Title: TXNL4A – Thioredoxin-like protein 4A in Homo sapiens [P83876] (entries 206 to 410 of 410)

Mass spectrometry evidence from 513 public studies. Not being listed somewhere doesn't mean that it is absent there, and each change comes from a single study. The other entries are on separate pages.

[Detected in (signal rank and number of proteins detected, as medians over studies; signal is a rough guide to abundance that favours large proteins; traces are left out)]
- Kasumi-1 cells [#3100 of 5000 (2 studies, 2400 to 3900)]
- HEL cells [#3300 of 5500 (1 study)]
- SUM159PT cells [#3500 of 6400 (3 studies, 1900 to 3800)]
- naive pluripotent stem cells [#2900 of 4300 (1 study)]
- acute myeloid leukemia cells [#2900 of 4300 (1 study)]
- microglia [#3800 of 7200 (1 study)]
- A549 cells (Homo sapiens with Simian adenovirus Y25 with Severe acute respiratory syndrome coronavirus 2) [#3500 of 6400 (1 study)]
- NCI-H929 cells [#4100 of 8500 (1 study)]
- astrocytes (Homo sapiens with Severe acute respiratory syndrome coronavirus 2) [#3300 of 5600 (1 study)]
- WM239A cells [#3800 of 7200 (1 study)]
- NCI-H1568 cells [#3800 of 7200 (1 study)]
- brain endothelial cells [#4100 of 8500 (1 study)]
- aortic endothelial cells [#4100 of 8600 (1 study)]
- cardiac endothelial cells [#4100 of 8400 (1 study)]
- HL-60 cells [#3300 of 5600 (2 studies, 3100 to 3600)]
- A2780 cells [#3900 of 7600 (2 studies, 3000 to 4800)]
- valve interstitial cells [#3900 of 7600 (1 study)]
- HMy2.C1R cells [#4000 of 7700 (1 study)]
- organotypic epidermis [#3700 of 6700 (1 study)]
- NCI-H2030 cells [#3600 of 6200 (1 study)]
- CD34+ hematopoietic stem/progenitor cells [#3800 of 7000 (1 study)]
- A549 cells [#3900 of 7300 (13 studies, middle half 3500 to 4200)]
- HaCaT cells [#4200 of 8400 (3 studies, 3800 to 4200)]
- OECM-1 cells [#3700 of 6700 (1 study)]
- differentiated neural progenitor cells [#3500 of 5900 (1 study)]
- SKOV3-IP1 cells [#3600 of 6300 (1 study)]
- mesangial cells [#3800 of 6800 (1 study)]
- umbilical vein endothelial cells [#3500 of 5900 (3 studies, 3100 to 3700)]
- VCaP cells [#3600 of 6300 (2 studies, 3200 to 4000)]
- SD-1 cells [#3500 of 5700 (1 study)]
- testis [#3500 of 5700 (1 study)]
- kidney [#3400 of 5400 (2 studies, 2900 to 3800)]
- kidney tubular epithelial cells [#4400 of 9200 (1 study)]
- LP-1 cells [#4100 of 8100 (1 study)]
- A-498 cells [#4000 of 7400 (1 study)]
- iPSC-derived astrocytes [#3800 of 6900 (3 studies, 2800 to 4600)]
- H4 cells [#3300 of 5100 (1 study)]
- HPAF-II cells [#3300 of 4900 (1 study)]
- jejunal enterocytes [#3600 of 6200 (1 study)]
- HFFF-TERT fibroblasts (Homo sapiens with Human betaherpesvirus 5) [#3900 of 7000 (2 studies)]
- peripheral blood leukemia cells [#3500 of 5600 (3 studies, 2300 to 3500)]
- OPM-2 cells [#4200 of 8100 (1 study)]
- THP-1 cells (Homo sapiens with Semliki Forest virus) [#3300 of 4900 (1 study)]
- BT-474 cells [#3600 of 6100 (3 studies, 2800 to 3700)]
- colorectal cancer organoids [#3800 of 6400 (1 study)]
- Huh7 cells (Homo sapiens with MERS coronavirus) [#3900 of 6900 (1 study)]
- hTERT RPE-1 cells [#4000 of 7100 (1 study)]
- OVSAHO cells [#3300 of 5000 (1 study)]
- ovarian tumor [#4300 of 8100 (2 studies, 3500 to 5100)]
- PL-21 cells [#3600 of 5700 (1 study)]
- lentoid bodies [#4400 of 8700 (1 study)]
- HBEC3-KT cells [#3200 of 4600 (1 study)]
- glioblastoma cells [#4400 of 8700 (2 studies, 4100 to 4700)]
- medulloblastoma [#4200 of 7700 (2 studies, 3300 to 5100)]
- myotubes [#3300 of 4800 (1 study)]
- colorectal tumor [#4300 of 8000 (2 studies, 3500 to 5100)]
- PLB-985 cells [#3700 of 5900 (1 study)]
- cholangiocytes [#4200 of 7500 (1 study)]
- THP-1 cells [#3800 of 6100 (8 studies, middle half 3300 to 4200)]
- bone marrow mesenchymal stem cells [#4100 of 7100 (1 study)]
- osteosarcoma cells [#4100 of 7100 (1 study)]
- NCI-H660 cells [#4700 of 9500 (1 study)]
- liver endothelial cells [#4500 of 8400 (1 study)]
- T24 cells [#4300 of 7700 (2 studies, 3900 to 4700)]
- SK-N-BE(2) cells [#3600 of 5600 (1 study)]
- cultured breast cell line [#4100 of 6900 (1 study)]
- UM-UC-3 cells [#3500 of 5200 (1 study)]
- HT-29 cells [#4700 of 9100 (3 studies, 3100 to 4900)]
- induced neurons [#4300 of 7600 (3 studies, 2600 to 5500)]
- blood neutrophils [#3500 of 5000 (1 study)]
- MCF10A cells [#4200 of 7300 (4 studies, 3600 to 4700)]
- MDA-MB-231-LM2 cells [#3700 of 5600 (1 study)]
- bone marrow plasma cells [#3800 of 5900 (1 study)]
- SaOS-2 cells [#4100 of 7000 (1 study)]
- Mono-Mac-6 cells [#3900 of 6000 (1 study)]
- LGG275 astrocytoma cells [#3700 of 5300 (1 study)]
- SIG-M5 cells [#3800 of 5800 (1 study)]
- pancreatic cancer cells [#4200 of 7000 (2 studies, 3800 to 4600)]
- giant cell tumor of bone cells [#4200 of 7000 (1 study)]
- HaCaT cells (Homo sapiens with Human alphaherpesvirus 1) [#3800 of 5800 (1 study)]
- midbrain organoids [#4000 of 6300 (1 study)]
- ME-1 cells [#3800 of 5800 (1 study)]
- pancreatic neuroendocrine neoplasm [#4200 of 7000 (1 study)]
- OCI-AML5 cells [#3900 of 5900 (1 study)]
- KM12L4a cells [#3800 of 5600 (1 study)]
- KBM-7 cells [#4400 of 7500 (1 study)]
- GP2d cells [#4000 of 6200 (1 study)]
- lung endothelial cells [#4700 of 8500 (1 study)]
- tumor pericytes [#3800 of 5600 (1 study)]
- Ewing sarcoma cells [#4400 of 7300 (1 study)]
- UT-7 cells [#3900 of 5900 (1 study)]
- OVCAR-8 cells [#4200 of 6600 (1 study)]
- blastocyst [#3900 of 5800 (1 study)]
- kidney endothelial cells [#4800 of 8500 (1 study)]
- EOL-1 cells [#4000 of 5900 (1 study)]
- EA.hy926 cells [#4600 of 7900 (2 studies, 4400 to 4900)]
- RS4;11 cells [#4000 of 5800 (1 study)]
- synovial membrane [#4400 of 7000 (1 study)]
- BT-20 cells [#4800 of 8100 (1 study)]
- A549-hACE2 cells [#4400 of 6700 (1 study)]
- jejunal mucosa [#4300 of 6400 (1 study)]
- blood outgrowth endothelial cells [#4900 of 8300 (1 study)]
- A549-hACE2 cells (Homo sapiens with Severe acute respiratory syndrome coronavirus 2) [#4400 of 6700 (1 study)]
- iPSC-derived macrophages [#4600 of 7200 (2 studies, 3000 to 6200)]
- BT-549 cells [#4600 of 7000 (1 study)]
- CD8+ CAR-T cells [#4400 of 6400 (1 study)]
- LS1034 cells [#4900 of 7900 (1 study)]
- jejunal enteroids [#4600 of 6700 (1 study)]
- PSN1 cells [#5300 of 8900 (1 study)]
- breast tumor [#4600 of 6700 (1 study)]
- patient-derived tumoroids [#4500 of 6600 (1 study)]
- skin fibroblasts [#4800 of 7300 (2 studies, 3500 to 6000)]
- prefrontal cortex [#5200 of 8500 (1 study)]
- medulloblastoma tumor [#5100 of 8300 (1 study)]
- colon organoids [#4900 of 7500 (1 study)]
- white matter [#4800 of 6900 (1 study)]
- osteoblasts [#4800 of 7100 (1 study)]
- liver metastasis [#4900 of 7000 (1 study)]
- mesenchymal stem cells [#5200 of 7500 (1 study)]
- urothelial cells [#5200 of 7500 (1 study)]
- head and neck squamous cell carcinoma tumor [#6200 of 9200 (1 study)]
- 1321N1 cells [#7000 of 11000 (1 study)]

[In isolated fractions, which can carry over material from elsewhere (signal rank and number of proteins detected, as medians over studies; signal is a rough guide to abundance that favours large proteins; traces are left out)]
- HEK293 cells, chromatin [#480 of 4500 (1 study)]
- U2OS cells, microtubule-enriched residue [#630 of 2800 (1 study)]
- HEK293F cells, nucleus [#880 of 5100 (1 study)]
- HEK293 cells, nucleoplasm [#890 of 4000 (1 study)]
- SW480 cells, culture medium [#1100 of 5100 (1 study)]
- brain white matter, myelin [#1200 of 4600 (1 study)]
- LS1034 cells, culture medium [#1500 of 5700 (1 study)]
- naive pluripotent stem cells, chromatin [#1600 of 5600 (1 study)]
- fibroblasts, nucleus [#1900 of 6600 (1 study)]
- IMR-90 cells, insoluble fraction [#2100 of 7300 (1 study)]

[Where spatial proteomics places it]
- nucleus [U2OS cells, NCI-H1568 cells, NCI-H2009 cells, NCI-H727 cells, Flp-In 293 cells, CFBE41o- cells]
- high-density nucleosol, including ribosome [HCC827 cells, MCF7 cells, U251 cells]

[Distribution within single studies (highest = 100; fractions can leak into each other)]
- RKO cells 100, induced pluripotent stem cells 38, HT-29 cells 20
- induced pluripotent stem cells 100, iPSC-derived endothelial cells 45, HUVEC 37
- Jurkat cells 100, HEK293T cells 75, SK-N-AS cells 73, CAL-33 cells 32
- PANC-1 cells 100, MIA PaCa-2 cells 89, Panc 10.05 cells 84, AsPC-1 cells 79, down to SW1990 cells 18
- GIN8 cells 100, GIN28 cells 76, astrocytes 49, GIN31 cells 44
- fractions of neural stem cells: nucleus 100, whole 54, cytosol 38
- fractions of HEK293T cells: microsomes 100, whole 50, SEC61b-positive ER membrane vesicles 29

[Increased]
- human HEK293T cells; cysteine-free medium vs complete medium (24 h): 1.8-fold (n=4)
- human HMC3 microglial cells; narciclasine (24 h) vs DMSO: 2.1-fold (n=3)
- human HMC3 microglial cells; Torin2 (24 h) vs DMSO: 2-fold (n=3)
- human induced pluripotent stem cells 201B7 vs human dermal fibroblasts HDF1388 in culture; iPSC 201B7 vs parental dermal fibroblasts: 5-fold (n=3)
- liver tissue of hepatocellular carcinoma patients; hepatocellular carcinoma tumor vs matched adjacent non-tumor tissue: 2.2-fold (n=8)
- human LNCaP prostate cancer cells vs human RWPE-1 benign prostate epithelial cells; LNCaP prostate cancer cells vs benign RWPE-1 cells, both in MEM: 1.7-fold (n=3)
- early-stage non-small cell lung cancer tumours; large cell neuroendocrine carcinoma vs adenocarcinoma: 1.3-fold (n=10)
- human MCF-7 breast cancer cells; 3T3-L1A-derived extracellular vesicles (2 µg/ml, 48 h) vs untreated: 1.5-fold (n=9)
- human MM.1S multiple myeloma cells; E14 (1 µM, 18 h) vs DMSO: 1.5-fold (n=4)
- human high-grade serous ovarian cancer cells; MEK inhibitor (72 h) vs DMSO: 1.7-fold (n=3)
- in vitro differentiated human SGBS adipocytes; 10 µM TBBPS vs DMSO (8 days): 1.5-fold (n=4)
- skin tape strips from adults with moderate-to-severe atopic dermatitis, abrocitinib arm; abrocitinib 4 weeks vs before treatment, lesional skin: 2.1-fold (n=11)
- post-mortem middle temporal lobe grey matter from human donors; early-onset Alzheimer's disease vs age-matched cognitively unimpaired younger controls: 1.7-fold (n=11)

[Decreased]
- human HL-60 acute myeloid leukemia cells; venetoclax-azacitidine resistant subline vs parental: 1.9-fold (n=4)
- human HT-1080 fibrosarcoma cells; miR-940 overexpression vs control pre-miR transfection: 2-fold (n=4)
- human imBMEP-A immortalized bone marrow erythroid progenitor cells; day 7 vs day 0 of differentiation: 2.9-fold (n=8)
- human hiPSC-derived Ngn2-induced neurons vs human hiPSCs; Ngn2-induced neurons (18 days) vs hiPSCs: 2.1-fold (n=2)
- H9 human embryonic stem cells differentiating into induced neurons by NGN2 induction; day 1 vs day 0 of neuronal differentiation: 1.4-fold (n=2)
- H9 human embryonic stem cells differentiating into induced neurons by NGN2 induction; day 2 vs day 0 of neuronal differentiation: 1.5-fold (n=2)
- H9 human embryonic stem cells differentiating into induced neurons by NGN2 induction; day 8 vs day 0 of neuronal differentiation: 1.7-fold (n=2)
- H9 human embryonic stem cells differentiating into induced neurons by NGN2 induction; day 10 vs day 0 of neuronal differentiation: 1.5-fold (n=2)
- human iPSC-derived cells carrying doxycycline-inducible NGN2, cultured feeder-free; day 7 of neuronal induction vs undifferentiated iPSCs: 2.7-fold (n=3)
- human iPSC-derived cells carrying doxycycline-inducible NGN2, cultured feeder-free; day 14 of neuronal induction vs undifferentiated iPSCs: 2.9-fold (n=3)
- laser-microdissected inner epidermis (excluding stratum corneum) of human skin biopsies; lesional psoriasis skin vs healthy control skin: 1.5-fold (n=8)
- human iPSC-derived endothelial cells vs human induced pluripotent stem cells; iPSC-derived endothelial cells (day 21) vs undifferentiated iPSCs: 2.1-fold (n=3)
- human iPSC-derived (KOLF2.1J) neurons differentiated for 21 days; HSV-1 (MOI 0.1, 5 days) vs mock infection: 1.5-fold (n=3)
- human iPSC-derived (KOLF2.1J) neurons differentiated for 21 days; HSV-1 (MOI 1, 5 days) vs mock infection: 1.9-fold (n=3)
- human Ff-I01 iPSCs differentiated into hepatocyte-like cells in 2D culture; day 4 of differentiation vs day 0 iPSCs: 2-fold (n=2)
- human Ff-I01 iPSCs differentiated into hepatocyte-like cells in 2D culture; day 7 of differentiation vs day 0 iPSCs: 2.8-fold (n=3)
- human Ff-I01 iPSCs differentiated into hepatocyte-like cells in 2D culture; day 9 of differentiation vs day 0 iPSCs: 2.7-fold (n=3)
- human Ff-I01 iPSCs differentiated into hepatocyte-like cells in 2D culture; day 11 of differentiation vs day 0 iPSCs: 2.3-fold (n=3); this study has 3 more such comparisons
- human LNCaP cells grown in charcoal-stripped serum medium; 10 nM R1881 vs ethanol vehicle: 1.6-fold (n=3)
- human LNCaP cells; compound T (48 h) vs DMSO: 1.5-fold (n=3)
- human MDA-MB-231 breast cancer cells; palbociclib (7 days) vs DMSO, in serum-containing medium: 1.4-fold (n=2)
- human MDA-MB-231 triple-negative breast cancer cells; radioresistant vs parental (radiosensitive): 1.6-fold (n=3)
- human MHH-ES-1 Ewing sarcoma cells with doxycycline-inducible EWSR1-FLI1 shRNA; doxycycline-induced EWSR1-FLI1 knockdown vs untreated: 1.5-fold (n=3)
- human OV231 ovarian cancer cells; wheldone (1 µM, 24 h) vs DMSO: 1.7-fold (n=3)
- human OVCAR3 ovarian cancer cells; wheldone (1 µM, 24 h) vs DMSO: 1.5-fold (n=3)
- human PaTu-8902 pancreatic cancer cells; 5 uM brequinar (7 days) vs DMSO: 1.6-fold (n=3)
- primary proximal tubular epithelial cells cultured from human kidney; hypoxia (1% O2, 24 h) vs normoxia (20% O2, 24 h): 1.5-fold (n=3)
- human ReNcell neural stem cells differentiated into neurons; day 3 vs day 0 of neuronal induction, 2D culture: 1.6-fold (n=2)
- human ReNcell neural stem cells differentiated into neurons; day 8 vs day 0 of neuronal induction, 2D culture: 1.7-fold (n=2)
- human ReNcell neural stem cells differentiated into neurons; day 18 vs day 0 of neuronal induction, 2D culture: 1.5-fold (n=2)
- human ReNcell neural stem cells differentiated into neurons; day 3 vs day 0 of neuronal induction, 3D culture: 1.6-fold (n=2); this study has 2 more such comparisons
- human RPE1 cells arrested in G1 with palbociclib; palbociclib 6 days vs 2 days: 1.6-fold (n=3)
- human RPE1 cells arrested in G1 with palbociclib; palbociclib alone (enlarged) vs palbociclib plus Torin1 for 6 days: 1.4-fold (n=3)
- human RPE1 cells arrested in G1 with palbociclib; enlarged cells vs contact-inhibited cells, both in palbociclib for 6 days: 1.4-fold (n=3)
- human SU-DHL-6 diffuse large B cell lymphoma cells; DOT1L inhibitor plus EZH2 inhibitor vs DMSO: 1.8-fold (n=4)
- culture supernatant of human THP-1 cells; TNF plus cycloheximide (24 h) vs before treatment: quantified only in 0 h (n=4)
- human U937 promonocytic cells; DON plus prostratin vs untreated: 1.3-fold (n=3)
- human WI-38 fibroblast cells; aging vs control: 1.7-fold

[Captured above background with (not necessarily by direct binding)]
- pull-downs from nuclear and chromatin lysates of human THP-1 cells; CDK11 pull-down vs rabbit IgG, DMSO-treated cells: quantified only in CDK11 DMSO (n=3)
- pull-downs from nuclear and chromatin lysates of human THP-1 cells; CDK11 pull-down vs rabbit IgG, OTS964-treated cells: quantified only in CDK11 OTS964 (n=3)

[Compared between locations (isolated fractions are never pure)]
- Homo sapiens CD4+ T cells; nucleus vs cytosol, resting cells: 2.4-fold higher (n=3)
- Homo sapiens; cultured fibroblasts vs cultured keratinocytes: 2.2-fold lower (n=5)
- Homo sapiens foreskin fibroblasts; nuclear vs cytoplasmic fraction, mock-infected: 9-fold higher (n=3)
- Homo sapiens HEK293F cells; nuclear fraction vs cytoplasmic fraction: 8.2-fold higher (n=4)
- human HEK293T cells expressing cleavable epitope-tagged SEC61b; microsomes vs cell lysate: 1.9-fold higher (n=3)
- Homo sapiens; HUVECs vs iPSCs: 2.7-fold lower (n=3)
- human neural stem cells; nucleus vs whole cell input: 1.8-fold higher (n=4)
- human neural stem cells; nucleus vs cytosol: 2.5-fold higher (n=4)
- Homo sapiens; RKO cells vs iPSCs: 2.6-fold higher (n=3)

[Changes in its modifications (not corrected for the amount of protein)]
- S132 phosphorylation (P83876): human BL-2 Burkitt lymphoma cells; 30 min anti-IgM stimulation vs unstimulated, both with DMSO solvent: 2.6-fold higher (n=2)
- S132 phosphorylation (P83876): human PANC-1 pancreatic carcinoma cells; vvDD-IL2 vaccinia virus infection vs mock: 1.6-fold lower (n=4)